Protein composition of human subcortical white matter homogenate (rows 1–170 of 1363)

Normal-appearing subcortical white matter was taken post mortem from human donors and homogenized whole, without fractionation. White matter consists mostly of myelinated axons together with oligodendrocytes, astrocytes, microglia and blood vessels. This homogenate served as the starting material and reference for purifying myelin. Proteins were quantified label-free by ion-mobility-enhanced data-independent acquisition, with amounts estimated from each protein's three most intense peptides.

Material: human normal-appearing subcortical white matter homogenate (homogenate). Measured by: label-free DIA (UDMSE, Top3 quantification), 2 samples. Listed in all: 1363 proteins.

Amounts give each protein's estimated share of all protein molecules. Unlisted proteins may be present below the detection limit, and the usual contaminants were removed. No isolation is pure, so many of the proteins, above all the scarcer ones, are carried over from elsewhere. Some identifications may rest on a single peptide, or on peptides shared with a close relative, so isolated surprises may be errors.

| gene | name | abundance (ppm) | detected in | annotated in |
| --- | --- | --- | --- | --- |
| PLP1 | Myelin proteolipid protein | 15000 | 2/2 | cell membrane and myelin membrane |
| TUBA4A | Tubulin alpha-4A chain | 13000 | 2/2 | cytoplasm and cytoskeleton |
| ACTB | Actin, cytoplasmic 1 | 13000 | 2/2 | cytoplasm and cytoskeleton |
| MBP | Myelin basic protein | 13000 | 2/2 | myelin membrane and nucleus |
| GFAP | Glial fibrillary acidic protein | 13000 | 2/2 | cytoplasm |
| CNP | 2',3'-cyclic-nucleotide 3'-phosphodiesterase | 13000 | 2/2 | membrane and melanosome |
| TUBA1B | Tubulin alpha-1B chain | 12000 | 2/2 | cytoplasm and cytoskeleton |
| TUBB4A | Tubulin beta-4A chain | 12000 | 2/2 | cytoplasm and cytoskeleton |
| GAPDH | Glyceraldehyde-3-phosphate dehydrogenase | 11000 | 2/2 | cytoplasm and cytosol |
| NEFM | Neurofilament medium polypeptide | 9700 | 2/2 | cytoplasm and cytoskeleton |
| NEFL | Neurofilament light polypeptide | 9600 | 2/2 | cell projection and axon |
| DPYSL2 | Dihydropyrimidinase-related protein 2 | 9400 | 2/2 | cytoplasm and cytosol |
| CKB | Creatine kinase B-type | 8500 | 2/2 | cytoplasm and cytosol |
| ENO1 | Alpha-enolase | 7900 | 2/2 | cytoplasm and cell membrane |
| TUBB2B | Tubulin beta-2B chain | 7900 | 2/2 | cytoplasm and cytoskeleton |
| PKM | Pyruvate kinase PKM | 7600 | 2/2 | cytoplasm and nucleus |
| MOG | Myelin-oligodendrocyte glycoprotein | 7600 | 2/2 | cell membrane |
| PEBP1 | Phosphatidylethanolamine-binding protein 1 | 7600 | 2/2 | cytoplasm |
| CRYAB | Alpha-crystallin B chain | 6800 | 2/2 | cytoplasm and nucleus |
| TPI1 | Triosephosphate isomerase | 6700 | 2/2 | cytoplasm |
| TUBB3 | Tubulin beta-3 chain | 6200 | 2/2 | cytoplasm and cytoskeleton |
| PPIA | Peptidyl-prolyl cis-trans isomerase A | 6000 | 2/2 | cytoplasm and secreted |
| MDH1 | Malate dehydrogenase, cytoplasmic | 5800 | 2/2 | cytoplasm and cytosol |
| TUBB | Tubulin beta chain | 5800 | 2/2 | cytoplasm and cytoskeleton |
| S100B | Protein S100-B | 5600 | 2/2 | cytoplasm and nucleus |
| CD9 | CD9 antigen | 5500 | 2/2 | cell membrane and membrane |
| VCAN | Versican core protein | 5400 | 2/2 | secreted and extracellular space |
| LDHB | L-lactate dehydrogenase B chain | 5300 | 2/2 | cytoplasm and mitochondrion |
| UCHL1 | Ubiquitin carboxyl-terminal hydrolase isozyme L1 | 5200 | 2/2 | cytoplasm and endoplasmic reticulum |
| H4C1 | Histone H4 | 5200 | 2/2 | nucleus and chromosome |
| H2BC12 | Histone H2B type 1-K | 4800 | 2/2 | nucleus and chromosome |
| TUBB4B | Tubulin beta-4B chain | 4800 | 2/2 | cytoplasm and cytoskeleton |
| H2AC12 | Histone H2A type 1-H | 4700 | 2/2 | nucleus and chromosome |
| CFL1 | Cofilin-1 | 4700 | 2/2 | nucleus and cytoplasm |
| TUBA1C | Tubulin alpha-1C chain | 4700 | 1/2 | cytoplasm and cytoskeleton |
| ENO2 | Gamma-enolase | 4600 | 2/2 | cytoplasm and cell membrane |
| YWHAZ | 14-3-3 protein zeta/delta | 4600 | 2/2 | cytoplasm and melanosome |
| CBR1 | Carbonyl reductase [NADPH] 1 | 4600 | 2/2 | cytoplasm |
| ATP1B1 | Sodium/potassium-transporting ATPase subunit beta-1 | 4500 | 2/2 | cell membrane and apical cell membrane |
| HSPA8 | Heat shock cognate 71 kDa protein | 4400 | 2/2 | cytoplasm and melanosome |
| ALDOC | Fructose-bisphosphate aldolase C | 4400 | 2/2 |  |
| ALDOA | Fructose-bisphosphate aldolase A | 4300 | 2/2 | cytoplasm and myofibril |
| TPPP | Tubulin polymerization-promoting protein | 4300 | 2/2 | Golgi and cytoplasm |
| GNB1 | Guanine nucleotide-binding protein G(I)/G(S)/G(T) subunit beta-1 | 4300 | 2/2 |  |
| GSN | Gelsolin | 4300 | 2/2 | cytoplasm and cytoskeleton |
| PRDX1 | Peroxiredoxin-1 | 4200 | 2/2 | cytoplasm and melanosome |
| YWHAE | 14-3-3 protein epsilon | 4100 | 2/2 | nucleus and cytoplasm |
| SIRT2 | NAD-dependent protein deacetylase sirtuin-2 | 4100 | 2/2 | nucleus and cytoplasm |
| NEFH | Neurofilament heavy polypeptide | 4100 | 2/2 | cytoplasm and cytoskeleton |
| TUBA1A | Tubulin alpha-1A chain | 4100 | 2/2 | cytoplasm and cytoskeleton |
| PRDX6 | Peroxiredoxin-6 | 4000 | 2/2 | cytoplasm and lysosome |
| CLDN11 | Claudin-11 | 3900 | 2/2 | cell junction and tight junction |
| GDI1 | Rab GDP dissociation inhibitor alpha | 3800 | 2/2 | cytoplasm and Golgi |
| HAPLN2 | Hyaluronan and proteoglycan link protein 2 | 3800 | 2/2 | secreted and extracellular space |
| QDPR | Dihydropteridine reductase | 3800 | 2/2 |  |
| PMP2 | Myelin P2 protein | 3800 | 2/2 | cytoplasm |
| ALB | Albumin | 3800 | 2/2 | secreted |
| TUBA8 | Tubulin alpha-8 chain | 3800 | 2/2 | cytoplasm and cytoskeleton |
| CD81 | CD81 antigen | 3800 | 2/2 | cell membrane and basolateral cell membrane |
| NDUFS3 | NADH dehydrogenase [ubiquinone] iron-sulfur protein 3, mitochondrial | 3600 | 2/2 | mitochondrion |
| PGK1 | Phosphoglycerate kinase 1 | 3500 | 2/2 | cytoplasm and cytosol |
| INA | Alpha-internexin | 3400 | 2/2 |  |
| HSP90AA1 | Heat shock protein HSP 90-alpha | 3400 | 2/2 | nucleus and cytoplasm |
| ATP1A1 | Sodium/potassium-transporting ATPase subunit alpha-1 | 3400 | 2/2 | cell membrane and basolateral cell membrane |
| ATP5F1A | ATP synthase F(1) complex subunit alpha, mitochondrial | 3300 | 2/2 | mitochondrion and cell membrane |
| CALM2 | Calmodulin-2 | 3300 | 2/2 | cytoplasm and cytoskeleton |
| PLLP | Plasmolipin | 3200 | 2/2 | cell membrane and myelin membrane |
| ACTBL2 | Beta-actin-like protein 2 | 3200 | 1/2 | cytoplasm and cytoskeleton |
| ATP5F1B | ATP synthase F(1) complex subunit beta, mitochondrial | 3200 | 2/2 | mitochondrion |
| TUBB6 | Tubulin beta-6 chain | 3200 | 2/2 | cytoplasm and cytoskeleton |
| SEPTIN7 | Septin-7 | 3100 | 2/2 | cytoplasm and chromosome |
| GPI | Glucose-6-phosphate isomerase | 2900 | 2/2 | cytoplasm and secreted |
| GNAO1 | Guanine nucleotide-binding protein G(o) subunit alpha | 2900 | 2/2 | cell membrane and membrane |
| TKT | Transketolase | 2900 | 2/2 |  |
| POTEE | POTE ankyrin domain family member E | 2900 | 2/2 |  |
| CSRP1 | Cysteine and glycine-rich protein 1 | 2900 | 2/2 | nucleus |
| PGAM1 | Phosphoglycerate mutase 1 | 2900 | 2/2 |  |
| MAP1B | Microtubule-associated protein 1B | 2800 | 2/2 | cytoplasm and cytoskeleton |
| PRDX2 | Peroxiredoxin-2 | 2800 | 2/2 | cytoplasm |
| ATP1A3 | Sodium/potassium-transporting ATPase subunit alpha-3 | 2800 | 2/2 | cell membrane |
| PYGB | Glycogen phosphorylase, brain form | 2800 | 2/2 |  |
| THY1 | Thy-1 membrane glycoprotein | 2700 | 2/2 | cell membrane |
| STRBP | Spermatid perinuclear RNA-binding protein | 2700 | 1/2 | cytoplasm |
| UBA52 | Ubiquitin-ribosomal protein eL40 fusion protein | 2700 | 2/2 | cytoplasm and nucleus |
| DBX2 | Homeobox protein DBX2 | 2700 | 2/2 | nucleus |
| TUBB2A | Tubulin beta-2A chain | 2700 | 1/2 | cytoplasm and cytoskeleton |
| HSPA2 | Heat shock-related 70 kDa protein 2 | 2700 | 2/2 | cytoplasm and cytoskeleton |
| YWHAG | 14-3-3 protein gamma | 2600 | 2/2 | cytoplasm and cytosol |
| ANXA6 | Annexin A6 | 2600 | 2/2 | cytoplasm and melanosome |
| SEPTIN8 | Septin-8 | 2500 | 2/2 | cytoplasm and cytoskeleton |
| CA2 | Carbonic anhydrase 2 | 2500 | 2/2 | cytoplasm and cell membrane |
| PARK7 | Parkinson disease protein 7 | 2500 | 2/2 | cell membrane and cytoplasm |
| SPTAN1 | Spectrin alpha chain, non-erythrocytic 1 | 2500 | 2/2 | cytoplasm and cytoskeleton |
| MAG | Myelin-associated glycoprotein | 2400 | 2/2 | cell membrane and membrane raft |
| SEPTIN2 | Septin-2 | 2400 | 2/2 | cytoplasm and cytoskeleton |
| GOT1 | Aspartate aminotransferase, cytoplasmic | 2400 | 2/2 | cytoplasm |
| SPTBN1 | Spectrin beta chain, non-erythrocytic 1 | 2400 | 2/2 | cytoplasm and cytoskeleton |
| EEF1A2 | Elongation factor 1-alpha 2 | 2400 | 2/2 | endoplasmic reticulum |
| PLEC | Plectin | 2400 | 2/2 | cytoplasm and cytoskeleton |
| VSNL1 | Visinin-like protein 1 | 2400 | 2/2 |  |
| GSTP1 | Glutathione S-transferase P | 2300 | 2/2 | cytoplasm and mitochondrion |
| H3-3A | Histone H3.3 | 2300 | 2/2 | nucleus and chromosome |
| S100A1 | Protein S100-A1 | 2300 | 2/2 | cytoplasm and sarcoplasmic reticulum |
| RAC1 | Ras-related C3 botulinum toxin substrate 1 | 2300 | 2/2 | cell membrane and melanosome |
| MOBP | Myelin-associated oligodendrocyte basic protein | 2200 | 2/2 | cytoplasm and perinuclear region |
| METAP2 | Methionine aminopeptidase 2 | 2200 | 1/2 | cytoplasm |
| RAB39B | Ras-related protein Rab-39B | 2200 | 2/2 | cell membrane and cytoplasmic vesicle membrane |
| HSPA1B | Heat shock 70 kDa protein 1B | 2200 | 2/2 | cytoplasm and cytoskeleton |
| PFN1 | Profilin-1 | 2200 | 2/2 | cytoplasm and cytoskeleton |
| POTEI | POTE ankyrin domain family member I | 2100 | 1/2 |  |
| MDH2 | Malate dehydrogenase, mitochondrial | 2100 | 2/2 | mitochondrion |
| MAT2A | S-adenosylmethionine synthase isoform type-2 | 2100 | 2/2 |  |
| ANXA5 | Annexin A5 | 2100 | 2/2 |  |
| GNG7 | Guanine nucleotide-binding protein G(I)/G(S)/G(O) subunit gamma-7 | 2100 | 2/2 | cell membrane |
| YWHAQ | 14-3-3 protein theta | 2100 | 2/2 | cytoplasm |
| ENPP6 | Glycerophosphocholine cholinephosphodiesterase ENPP6 | 2100 | 2/2 | cell membrane |
| VIM | Vimentin | 2100 | 2/2 | cytoplasm and cytoskeleton |
| MGARP | Protein MGARP | 2000 | 1/2 | mitochondrion |
| LDHA | L-lactate dehydrogenase A chain | 2000 | 2/2 | cytoplasm |
| PSAT1 | Phosphoserine aminotransferase | 2000 | 2/2 |  |
| PARP1 | Poly [ADP-ribose] polymerase 1 | 2000 | 2/2 | chromosome and nucleus |
| NCAM1 | Neural cell adhesion molecule 1 | 2000 | 2/2 | cell membrane and secreted |
| BIN1 | Myc box-dependent-interacting protein 1 | 1900 | 2/2 | nucleus and cytoplasm |
| MIF | Macrophage migration inhibitory factor | 1900 | 2/2 | secreted and cytoplasm |
| STXBP1 | Syntaxin-binding protein 1 | 1900 | 2/2 | cytoplasm and cytosol |
| CTSD | Cathepsin D | 1900 | 2/2 | lysosome and melanosome |
| DPYSL5 | Dihydropyrimidinase-related protein 5 | 1900 | 2/2 | cytoplasm |
| GPM6B | Neuronal membrane glycoprotein M6-b | 1900 | 2/2 | cell membrane |
| YJEFN3 | YjeF N-terminal domain-containing protein 3 | 1900 | 2/2 |  |
| MARCKS | Myristoylated alanine-rich C-kinase substrate | 1900 | 2/2 | cell membrane and cytoplasm |
| LGALS1 | Galectin-1 | 1800 | 2/2 | secreted and extracellular space |
| PTGDS | Prostaglandin-H2 D-isomerase | 1800 | 2/2 | rough endoplasmic reticulum and nucleus |
| TUBAL3 | Tubulin alpha chain-like 3 | 1800 | 2/2 | cytoplasm and cytoskeleton |
| PADI2 | Protein-arginine deiminase type-2 | 1800 | 2/2 | cytoplasm |
| ACO2 | Aconitate hydratase, mitochondrial | 1800 | 2/2 | mitochondrion |
| GLUD1 | Glutamate dehydrogenase 1, mitochondrial | 1800 | 2/2 | mitochondrion and endoplasmic reticulum |
| DDAH1 | N(G),N(G)-dimethylarginine dimethylaminohydrolase 1 | 1800 | 2/2 |  |
| GANAB | Neutral alpha-glucosidase AB | 1700 | 1/2 | endoplasmic reticulum and Golgi |
| PHGDH | D-3-phosphoglycerate dehydrogenase | 1700 | 2/2 |  |
| ARF3 | ADP-ribosylation factor 3 | 1700 | 2/2 | Golgi and cytoplasm |
| TALDO1 | Transaldolase | 1700 | 2/2 | nucleus and cytoplasm |
| HSPA12A | Heat shock 70 kDa protein 12A | 1700 | 2/2 | cytoplasm and nucleus |
| RUFY2 | RUN and FYVE domain-containing protein 2 | 1700 | 2/2 | nucleus |
| FSCN1 | Fascin | 1700 | 2/2 | cytoplasm and cytosol |
| BASP1 | Brain acid soluble protein 1 | 1700 | 2/2 | cell membrane and cell projection |
| CNDP2 | Cytosolic non-specific dipeptidase | 1700 | 2/2 | cytoplasm |
| LCP1 | Plastin-2 | 1700 | 2/2 | cytoplasm and cytoskeleton |
| FABP5 | Fatty acid-binding protein 5 | 1700 | 2/2 | cytoplasm and nucleus |
| PSMB5 | Proteasome subunit beta type-5 | 1600 | 2/2 | cytoplasm and nucleus |
| YWHAB | 14-3-3 protein beta/alpha | 1600 | 2/2 | cytoplasm and melanosome |
| AQP1 | Aquaporin-1 | 1600 | 2/2 | cell membrane |
| CAMK2A | Calcium/calmodulin-dependent protein kinase type II subunit alpha | 1600 | 2/2 | synapse and postsynaptic density |
| RHOA | Transforming protein RhoA | 1600 | 2/2 | cell membrane and cytoplasm |
| CLTC | Clathrin heavy chain 1 | 1500 | 2/2 | cytoplasmic vesicle membrane and membrane |
| KIF15 | Kinesin-like protein KIF15 | 1500 | 2/2 | cytoplasm and cytoskeleton |
| SCRN1 | Secernin-1 | 1500 | 2/2 | cytoplasm |
| HSPA6 | Heat shock 70 kDa protein 6 | 1500 | 2/2 |  |
| HSPD1 | 60 kDa heat shock protein, mitochondrial | 1500 | 2/2 | mitochondrion |
| HECTD4 | Probable E3 ubiquitin-protein ligase HECTD4 | 1500 | 2/2 | membrane |
| EPB41L2 | Band 4.1-like protein 2 | 1500 | 2/2 | cytoplasm and cytoskeleton |
| TF | Serotransferrin | 1500 | 2/2 | secreted |
| VDAC1 | Non-selective voltage-gated ion channel VDAC1 | 1500 | 2/2 | mitochondrion and cell membrane |
| TPPP3 | Tubulin polymerization-promoting protein family member 3 | 1500 | 2/2 | cytoplasm and cytoskeleton |
| EEF1A1 | Elongation factor 1-alpha 1 | 1500 | 1/2 | cytoplasm and nucleus |
| GNB2 | Guanine nucleotide-binding protein G(I)/G(S)/G(T) subunit beta-2 | 1500 | 2/2 | cytoplasm and perinuclear region |
| RHOB | Rho-related GTP-binding protein RhoB | 1500 | 2/2 | late endosome membrane and cell membrane |
| ADAM23 | Disintegrin and metalloproteinase domain-containing protein 23 | 1400 | 1/2 | cell membrane and secreted |
| NSF | Vesicle-fusing ATPase | 1400 | 2/2 | cytoplasm |
| IMMT | MICOS complex subunit MIC60 | 1400 | 2/2 | mitochondrion |
| GNAI2 | Guanine nucleotide-binding protein G(i) subunit alpha-2 | 1400 | 2/2 | cytoplasm and cytoskeleton |

The top of the list mixes the major myelin proteins PLP1, MBP, CNP and MOG with axonal neurofilaments (NEFL, NEFM), the astrocyte filament GFAP, tubulins and glycolytic enzymes, as expected for tissue made of myelinated axons and glia. The ion-mobility mode compresses the range of quantification, so the most abundant proteins tend to be underestimated relative to the rest.